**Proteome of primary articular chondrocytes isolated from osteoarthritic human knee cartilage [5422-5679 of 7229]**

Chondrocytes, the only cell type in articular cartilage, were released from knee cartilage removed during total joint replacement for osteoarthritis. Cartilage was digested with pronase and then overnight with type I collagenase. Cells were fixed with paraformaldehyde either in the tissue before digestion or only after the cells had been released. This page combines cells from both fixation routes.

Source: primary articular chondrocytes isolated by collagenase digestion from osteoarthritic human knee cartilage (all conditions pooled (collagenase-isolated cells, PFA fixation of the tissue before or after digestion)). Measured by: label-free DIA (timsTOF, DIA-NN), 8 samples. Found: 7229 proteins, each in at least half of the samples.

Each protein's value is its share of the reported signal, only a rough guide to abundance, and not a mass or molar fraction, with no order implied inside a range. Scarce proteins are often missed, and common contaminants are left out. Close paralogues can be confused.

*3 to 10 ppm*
• ADAM17, Disintegrin and metalloproteinase domain-containing protein 17
• AGAP1, Arf-GAP with GTPase, ANK repeat and PH domain-containing protein 1
• ALKBH3, Alpha-ketoglutarate-dependent dioxygenase alkB homolog 3
• ALS2, Alsin
• ANAPC2, Anaphase-promoting complex subunit 2
• ARHGAP24, Rho GTPase-activating protein 24
• ARHGEF5, Rho guanine nucleotide exchange factor 5
• ARID2, AT-rich interactive domain-containing protein 2
• ARIH2, E3 ubiquitin-protein ligase ARIH2
• ARL5A, ADP-ribosylation factor-like protein 5A
• ARMH3, Armadillo-like helical domain-containing protein 3
• ARRDC3, Arrestin domain-containing protein 3
• ATXN3, Ataxin-3
• AUP1, Lipid droplet-regulating VLDL assembly factor AUP1
• BCR, Breakpoint cluster region protein
• BHLHE40, Class E basic helix-loop-helix protein 40
• BTD, Biotinidase
• C12orf57, Protein C10
• CALCOCO2, Calcium-binding and coiled-coil domain-containing protein 2
• CAND2, Cullin-associated NEDD8-dissociated protein 2
• CARS2, Probable cysteine--tRNA ligase, mitochondrial
• CBL, E3 ubiquitin-protein ligase CBL
• CBLB, E3 ubiquitin-protein ligase CBL-B
• CCDC51, Mitochondrial potassium channel
• CCDC91, Coiled-coil domain-containing protein 91
• CCNYL1, Cyclin-Y-like protein 1
• CCP110, Centriolar coiled-coil protein of 110 kDa
• CD14, Monocyte differentiation antigen CD14
• CDC16, Cell division cycle protein 16 homolog
• CDC27, Cell division cycle protein 27 homolog
• CDC34, Ubiquitin-conjugating enzyme E2 R1
• CDC42EP5, Cdc42 effector protein 5
• CDK16, Cyclin-dependent kinase 16
• CDKAL1, Threonylcarbamoyladenosine tRNA methylthiotransferase
• CDON, Cell adhesion molecule-related/down-regulated by oncogenes
• CENPB, Major centromere autoantigen B
• CEP43, Centrosomal protein 43
• CEP44, Centrosomal protein of 44 kDa
• CEP57, Centrosomal protein of 57 kDa
• CEP63, Centrosomal protein of 63 kDa
• CERS6, Ceramide synthase 6
• CFD, Complement factor D
• CGNL1, Cingulin-like protein 1
• CHRDL2, Chordin-like protein 2
• CHURC1, Protein Churchill
• CLIC3, Chloride intracellular channel protein 3
• COL4A5, Collagen alpha-5(IV) chain
• COQ6, Ubiquinone biosynthesis monooxygenase COQ6, mitochondrial
• COQ8A, Atypical kinase COQ8A, mitochondrial
• COQ9, Ubiquinone biosynthesis protein COQ9, mitochondrial
• CPS1, Carbamoyl-phosphate synthase [ammonia], mitochondrial
• CRTC2, CREB-regulated transcription coactivator 2
• CRYBG3, Very large A-kinase anchor protein
• CSF1, Macrophage colony-stimulating factor 1
• CTF1, Cardiotrophin-1
• CWF19L2, CWF19-like protein 2
• CXXC1, CXXC-type zinc finger protein 1
• CYTH3, Cytohesin-3
• DAB2IP, Disabled homolog 2-interacting protein
• DDX20, Probable ATP-dependent RNA helicase DDX20
• DDX52, Probable ATP-dependent RNA helicase DDX52
• DENND6A, Protein DENND6A
• DICER1, Endoribonuclease Dicer
• DIXDC1, Dixin
• DLC1, Rho GTPase-activating protein 7
• DLX3, Homeobox protein DLX-3
• DNTTIP1, Deoxynucleotidyltransferase terminal-interacting protein 1
• DUS3L, tRNA-dihydrouridine(47) synthase [NAD(P)(+)]-like
• E2F4, Transcription factor E2F4
• ECM2, Extracellular matrix protein 2
• EED, Polycomb protein EED
• EIF2AK3, Eukaryotic translation initiation factor 2-alpha kinase 3
• EIF2AK4, eIF-2-alpha kinase GCN2
• EMC9, ER membrane protein complex subunit 9
• ERO1B, ERO1-like protein beta
• EXD2, Exonuclease 3'-5' domain-containing protein 2
• FASTKD5, FAST kinase domain-containing protein 5, mitochondrial
• FBLN7, Fibulin-7
• FBXO38, F-box only protein 38
• FER, Tyrosine-protein kinase Fer
• FGD4, FYVE, RhoGEF and PH domain-containing protein 4
• FGD5, FYVE, RhoGEF and PH domain-containing protein 5
• FLAD1, FAD synthase
• FOXK2, Forkhead box protein K2
• FOXP4, Forkhead box protein P4
• FTSJ1, tRNA (cytidine(32)/guanosine(34)-2'-O)-methyltransferase
• GALNT11, Polypeptide N-acetylgalactosaminyltransferase 11
• GAN, Gigaxonin
• GDAP1, Ganglioside-induced differentiation-associated protein 1
• GDF5, Growth/differentiation factor 5
• GGA3, ADP-ribosylation factor-binding protein GGA3
• GMEB2, Glucocorticoid modulatory element-binding protein 2
• GMPR, GMP reductase 1
• GNB1L, Guanine nucleotide-binding protein subunit beta-like protein 1
• GTF2H2C, General transcription factor IIH subunit 2-like protein
• HDAC4, Histone deacetylase 4
• HHAT, Protein-cysteine N-palmitoyltransferase HHAT
• HLCS, Biotin--protein ligase
• HPS1, BLOC-3 complex member HPS1
• HPS6, BLOC-2 complex member HPS6
• HSD3B7, 3 beta-hydroxysteroid dehydrogenase type 7
• HSP90AA4P, Putative heat shock protein HSP 90-alpha A4
• HSPBAP1, HSPB1-associated protein 1
• IFRD1, Interferon-related developmental regulator 1
• INO80C, INO80 complex subunit C
• INPP5K, Inositol polyphosphate 5-phosphatase K
• IPO13, Importin-13
• ITGB4, Integrin beta-4
• KAT8, Histone acetyltransferase KAT8
• KATNAL1, Katanin p60 ATPase-containing subunit A-like 1
• KBTBD7, Kelch repeat and BTB domain-containing protein 7
• KHNYN, Protein KHNYN
• KLHL21, Kelch-like protein 21
• LAMB3, Laminin subunit beta-3
• LENG9, Leukocyte receptor cluster member 9
• LGALS8, Galectin-8
• LIMD1, LIM domain-containing protein 1
• LIX1L, LIX1-like protein
• LPCAT2, Lysophosphatidylcholine acyltransferase 2
• LRRC20, Leucine-rich repeat-containing protein 20
• LRRC8C, Volume-regulated anion channel subunit LRRC8C
• LY75, Lymphocyte antigen 75
• MAP3K5, Mitogen-activated protein kinase kinase kinase 5
• MAP3K6, Mitogen-activated protein kinase kinase kinase 6
• MAP3K7, Mitogen-activated protein kinase kinase kinase 7
• MAPKAP1, Target of rapamycin complex 2 subunit MAPKAP1
• MARK3, MAP/microtubule affinity-regulating kinase 3
• MAST3, Microtubule-associated serine/threonine-protein kinase 3
• MAU2, MAU2 chromatid cohesion factor homolog
• MCCC1, Methylcrotonoyl-CoA carboxylase subunit alpha, mitochondrial
• MCM6, DNA replication licensing factor MCM6
• MED1, Mediator of RNA polymerase II transcription subunit 1
• MED17, Mediator of RNA polymerase II transcription subunit 17
• MIB1, E3 ubiquitin-protein ligase MIB1
• MICU1, Calcium uptake protein 1, mitochondrial
• MIER1, Mesoderm induction early response protein 1
• MMAB, Corrinoid adenosyltransferase MMAB
• MOSPD2, Motile sperm domain-containing protein 2
• MPPED2, Metallophosphoesterase MPPED2
• MRM3, rRNA methyltransferase 3, mitochondrial
• MRPL14, Large ribosomal subunit protein uL14m
• MRPL3, Large ribosomal subunit protein uL3m
• MRPL45, Large ribosomal subunit protein mL45
• MRPS21, Small ribosomal subunit protein bS21m
• MRPS7, Small ribosomal subunit protein uS7m
• MTMR1, Phosphatidylinositol-3-phosphate phosphatase MTMR1
• MTX3, Metaxin-3
• NABP2, SOSS complex subunit B1
• NAF1, H/ACA ribonucleoprotein complex non-core subunit NAF1
• NAT14, Probable N-acetyltransferase 14
• NDUFB5, NADH dehydrogenase [ubiquinone] 1 beta subcomplex subunit 5, mitochondrial
• NDUFB7, NADH dehydrogenase [ubiquinone] 1 beta subcomplex subunit 7
• NME7, Nucleoside diphosphate kinase homolog 7
• NOB1, RNA-binding protein NOB1
• NOMO1, BOS complex subunit NOMO1
• NOP53, Ribosome biogenesis protein NOP53
• NSD3, Histone-lysine N-methyltransferase NSD3
• NT5C3B, 7-methylguanosine phosphate-specific 5'-nucleotidase
• ORC4, Origin recognition complex subunit 4
• OSBPL2, Oxysterol-binding protein-related protein 2
• OSBPL5, Oxysterol-binding protein-related protein 5
• P4HTM, Transmembrane prolyl 4-hydroxylase
• PALS1, Protein PALS1
• PAN2, PAN2-PAN3 deadenylation complex catalytic subunit PAN2
• PARG, Poly(ADP-ribose) glycohydrolase
• PAXIP1, PAX-interacting protein 1
• PDGFC, Platelet-derived growth factor C
• PDZD11, PDZ domain-containing protein 11
• PEX3, Peroxisomal biogenesis factor 3
• PGAP4, GPI-N-acetylgalactosamine transferase PGAP4
• PHF12, PHD finger protein 12
• PHRF1, PHD and RING finger domain-containing protein 1
• PISD, Phosphatidylserine decarboxylase proenzyme, mitochondrial
• PLEKHF2, Pleckstrin homology domain-containing family F member 2
• POLR1A, DNA-directed RNA polymerase I subunit RPA1
• PPP4R4, Serine/threonine-protein phosphatase 4 regulatory subunit 4
• PRNP, Major prion protein
• PRORP, Mitochondrial ribonuclease P catalytic subunit
• PRPF18, Pre-mRNA-splicing factor 18
• PRPF40B, Pre-mRNA-processing factor 40 homolog B
• PSEN1, Presenilin-1
• PSTPIP2, Proline-serine-threonine phosphatase-interacting protein 2
• PTGFRN, Prostaglandin F2 receptor negative regulator
• RAB31, Ras-related protein Rab-31
• RAI1, Retinoic acid-induced protein 1
• RANBP10, Ran-binding protein 10
• RBBP6, E3 ubiquitin-protein ligase RBBP6
• RBP1, Retinol-binding protein 1
• RCC1L, RCC1-like G exchanging factor-like protein
• RETREG1, Reticulophagy regulator 1
• RIF1, Telomere-associated protein RIF1
• RPS6KA5, Ribosomal protein S6 kinase alpha-5
• SEC14L1, SEC14-like protein 1
• SEMA3C, Semaphorin-3C
• SEMA3E, Semaphorin-3E
• SENP1, Sentrin-specific protease 1
• SERPINE1, Plasminogen activator inhibitor 1
• SFT2D2, Vesicle transport protein SFT2B
• SIL1, Nucleotide exchange factor SIL1
• SLC20A1, Sodium-dependent phosphate transporter 1
• SLC25A46, Mitochondrial outer membrane protein SLC25A46
• SLC9A1, Sodium/hydrogen exchanger 1
• SNX13, Sorting nexin-13
• SP1, Transcription factor Sp1
• SPTLC2, Serine palmitoyltransferase 2
• SRSF8, Serine/arginine-rich splicing factor 8
• SUDS3, Sin3 histone deacetylase corepressor complex component SDS3
• SUFU, Suppressor of fused homolog
• TAF6, Transcription initiation factor TFIID subunit 6
• TANC1, Protein TANC1
• TAOK2, Serine/threonine-protein kinase TAO2
• TAPT1, Transmembrane anterior posterior transformation protein 1 homolog
• TCEA3, Transcription elongation factor A protein 3
• TLCD3A, TLC domain-containing protein 3A
• TMEM256, Transmembrane protein 256
• TNFRSF12A, Tumor necrosis factor receptor superfamily member 12A
• TNIK, TRAF2 and NCK-interacting protein kinase
• TOX4, TOX high mobility group box family member 4
• TRAFD1, TRAF-type zinc finger domain-containing protein 1
• TRAPPC11, Trafficking protein particle complex subunit 11
• TRIM32, E3 ubiquitin-protein ligase TRIM32
• TRIR, Telomerase RNA component interacting RNase
• TRNAU1AP, tRNA selenocysteine 1-associated protein 1
• TRPM7, Transient receptor potential cation channel subfamily M member 7
• TSC1, Hamartin
• TSPAN13, Tetraspanin-13
• TUBGCP6, Gamma-tubulin complex component 6
• TXLNG, Gamma-taxilin
• TYW5, tRNA wybutosine-synthesizing protein 5
• UBE2Q1, Ubiquitin-conjugating enzyme E2 Q1
• UBL3, Ubiquitin-like protein 3
• UCK2, Uridine-cytidine kinase 2
• UEVLD, Ubiquitin-conjugating enzyme E2 variant 3
• UST, Uronyl 2-sulfotransferase
• UTP23, rRNA-processing protein UTP23 homolog
• UVRAG, UV radiation resistance-associated gene protein
• VGLL4, Transcription cofactor vestigial-like protein 4
• WARS2, Tryptophan--tRNA ligase, mitochondrial
• WASF3, Actin-binding protein WASF3
• WDR46, WD repeat-containing protein 46
• WDR47, WD repeat-containing protein 47
• WDR74, WD repeat-containing protein 74
• WDR89, WD repeat-containing protein 89
• WWTR1, WW domain-containing transcription regulator protein 1
• XPO6, Exportin-6
• XRCC4, DNA repair protein XRCC4
• XYLT2, Xylosyltransferase 2
• YDJC, Carbohydrate deacetylase
• YRDC, Threonylcarbamoyl-AMP synthase
• ZC3H6, Zinc finger CCCH domain-containing protein 6
• ZC3H7B, Zinc finger CCCH domain-containing protein 7B
• ZCCHC3, Zinc finger CCHC domain-containing protein 3
• ZDHHC17, Palmitoyltransferase ZDHHC17
• ZFYVE19, Abscission/NoCut checkpoint regulator
• ZNF362, Zinc finger protein 362
• ZNF385D, Zinc finger protein 385D
• ZNF800, Zinc finger protein 800
• ZSWIM8, Zinc finger SWIM domain-containing protein 8